# BV898_01246 (Protein transport protein Sec61 subunit alpha isoform B), Hypsibius exemplaris

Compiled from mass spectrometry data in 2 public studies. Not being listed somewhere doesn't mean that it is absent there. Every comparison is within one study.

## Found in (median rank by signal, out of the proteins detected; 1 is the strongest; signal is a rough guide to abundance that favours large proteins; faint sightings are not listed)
- whole organism	#300 of 2700 (1 study)
- whole body	#710 of 2000 (1 study)

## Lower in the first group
- 500 Gy gamma irradiation with 18 h recovery vs untreated — whole adult Hypsibius exemplaris tardigrades — 1.8-fold (n=3)